Yersinia pestis Ferritin (ftn)

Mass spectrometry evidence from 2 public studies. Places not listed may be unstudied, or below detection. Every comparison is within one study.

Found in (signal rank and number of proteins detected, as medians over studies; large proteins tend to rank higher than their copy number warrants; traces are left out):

cultured cells: no. 280 of 1600 (1 study)
flea proventriculus (Yersinia pestis with Xenopsylla cheopis): no. 320 of 1300 (1 study)

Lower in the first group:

hdfR deletion vs wild type, grown at 37 °C — Yersinia pestis KIM10+ grown in LB broth at 37 °C to mid-exponential phase — 1.7-fold (n=5)